# capn3b (calpain 3b), Danio rerio

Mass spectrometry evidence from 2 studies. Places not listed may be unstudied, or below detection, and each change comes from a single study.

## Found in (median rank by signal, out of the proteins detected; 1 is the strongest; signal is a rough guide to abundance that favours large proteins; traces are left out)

• larval trunk	rank 800 of 5700 (1 study)
• ventricle	rank 1800 of 5000 (1 study)
• atrium	rank 2800 of 5300 (1 study)